**Bcl11a (BCL11 transcription factor A), Mus musculus**

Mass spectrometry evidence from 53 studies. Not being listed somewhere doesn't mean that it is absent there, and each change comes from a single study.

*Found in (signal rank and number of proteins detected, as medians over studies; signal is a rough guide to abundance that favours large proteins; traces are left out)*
• embryonic cerebral cortex [no. 1400 of 6200 (2 studies, 810 to 2000)]
• inhibitory forebrain neurons [no. 1300 of 3800 (1 study)]
• preMegE bone marrow progenitors [no. 1700 of 4200 (1 study)]
• spleen B cells [no. 2100 of 5900 (2 studies, 1800 to 2400)]
• preCFU-E bone marrow progenitors [no. 1800 of 4400 (1 study)]
• forebrain excitatory neurons [no. 2000 of 4700 (1 study)]
• activated B cells [no. 2600 of 7800 (2 studies, 2500 to 2600)]
• neocortex [no. 2100 of 5100 (1 study)]
• cortical neurons (Mus musculus with West Nile virus) [no. 2200 of 4800 (1 study)]
• marginal zone B cells [no. 2300 of 4900 (1 study)]
• splenic marginal zone B cells [no. 2400 of 4900 (1 study)]
• B cells [no. 2600 of 6000 (3 studies, 1700 to 2600)]
• fetal liver HSPCs [no. 2100 of 3800 (1 study)]
• cortical neurons [no. 2700 of 5800 (6 studies, 1300 to 4700)]
• hippocampal neurons [no. 3200 of 8000 (1 study)]
• blood progenitor cells [no. 3900 of 8300 (1 study)]
• hippocampus [no. 3700 of 7000 (8 studies, middle half 3100 to 4000)]
• spleen [no. 4100 of 8600 (3 studies, 4100 to 4300)]
• cerebral cortex [no. 4000 of 6800 (6 studies, 1700 to 5500)]
• primary neurons [no. 4700 of 9200 (1 study)]
• femur [no. 4100 of 6200 (1 study)]
• embryo head [no. 4500 of 7400 (1 study)]
• brain [no. 5000 of 7800 (5 studies, 3400 to 6800)]
• striatum [no. 6000 of 8800 (1 study)]

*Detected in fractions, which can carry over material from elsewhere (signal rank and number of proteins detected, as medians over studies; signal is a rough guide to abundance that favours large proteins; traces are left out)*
• forebrain excitatory neurons, nucleus [no. 220 of 2100 (1 study)]
• brain, pericentric heterochromatin [no. 440 of 2800 (1 study)]

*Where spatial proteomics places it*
• nucleus, including nuclear pore complex [cortical neurons]

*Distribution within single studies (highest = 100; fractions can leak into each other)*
• fractions of neural stem cells: nucleus 100, whole 15, cytosol 5

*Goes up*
• LPS + IL-4 stimulation vs naive, in primary B cells from mouse lymph nodes, activated in culture: 2.1× (n=3)
• leukemia with heterozygous mutant IL7R vs control pro/pre-B cells, in sorted CD45-intermediate B220-intermediate IgM-negative pro- and pre-B cell precursors from bone marrow of mice: 2.4× (n=3)
• leukemia with homozygous mutant IL7R vs control pro/pre-B cells, in sorted CD45-intermediate B220-intermediate IgM-negative pro- and pre-B cell precursors from bone marrow of mice: 7× (n=3)
• E15.5 vs E14, in neocortex lysate of CD-1 mice: 1.9× (n=3)

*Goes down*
• activated vs naive, in primary B cells from mouse lymph nodes: 2.7× (n=3)
• TLR9 ligand added vs none, in wild-type B cells stimulated with anti-IgM and anti-CD40, in splenic CD23+ B cells from mice, purified and stimulated in vitro: 1.6× (n=4)
• TLR9 ligand added vs none, in Rock1 knockout B cells stimulated with anti-IgM and anti-CD40, in splenic CD23+ B cells from mice, purified and stimulated in vitro: 1.3× (n=4)
• anti-CD40 (40 h) vs naive, in B cells purified from lymph nodes of adult C57BL/6 mice: 1.5× (n=3)
• anti-IgM (40 h) vs naive, in B cells purified from lymph nodes of adult C57BL/6 mice: 2× (n=3)
• anti-IgM + anti-CD40 (40 h) vs naive, in B cells purified from lymph nodes of adult C57BL/6 mice: 2.6× (n=3)
• anti-IgM + anti-CD40 + IL-4 (40 h) vs naive, in B cells purified from lymph nodes of adult C57BL/6 mice: 2.2× (n=3)
• anti-IgM + IL-4 (40 h) vs naive, in B cells purified from lymph nodes of adult C57BL/6 mice: 1.6× (n=3)
• 4 weeks vs 1 week of age, in brain of C57BL/6J mice: 2.9× (n=9)

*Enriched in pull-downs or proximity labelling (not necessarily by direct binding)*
• anti-beta-catenin pull-down vs control IgG, in immunoprecipitates from BCR-ABL1-transformed mouse pre-B leukemia cells with inducible beta-catenin stabilization: quantified only in beta-catenin IP (n=3)
• biotin-MBD2a pull-down vs control pull-down, in streptavidin pull-downs from nuclear extracts of mouse embryonic stem cells: quantified only in MBD2a bait (n=3)

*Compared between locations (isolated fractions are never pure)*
• nucleus vs whole cell input, in mouse neural stem cells: 6.7× higher (n=4)
• nucleus vs cytosol, in mouse neural stem cells: 18× higher (n=4)
• pDC vs cDC1, in Mus musculus: 6× higher (n=4)
• pDC vs cDC2, in Mus musculus: 2.2× higher (n=4)

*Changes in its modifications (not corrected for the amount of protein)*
• S201 and/or T208 phosphorylation (Q9H165): 4OHT induction of cRAF-ErT2 (2 h) vs non-induced, both with DMSO, in Erk1-knockout, Erk2-null mouse embryonic stem cells expressing analogue-sensitive Erk2 Q103A and inducible cRAF-ErT2: 1.6× higher (n=3)
• S625 and/or S630 phosphorylation (Q9QYE3): pilocarpine-induced status epilepticus vs mock treatment, both 24 h after, diazepam given to both, in hippocampus of adult male C57BL/6N mice: 1.6× lower (n=4)
• S718 phosphorylation (Q9QYE3): pilocarpine-induced status epilepticus vs mock treatment, both 4 h after, diazepam given to both, in hippocampus of adult male C57BL/6N mice: 1.4× lower (n=4)
• S718 phosphorylation (Q9QYE3): pilocarpine-induced status epilepticus vs mock treatment, both 24 h after, diazepam given to both, in hippocampus of adult male C57BL/6N mice: 1.6× lower (n=4)
• S718+S735 phosphorylation (Q9QYE3): TrkC D240A;D242A knock-in vs wild type, in cortex of 4-6 week-old mice: 1.5× lower (n=4)
• S726 phosphorylation (Q9QYE3): pilocarpine-induced status epilepticus vs mock treatment, both 24 h after, diazepam given to both, in hippocampus of adult male C57BL/6N mice: 1.6× lower (n=4)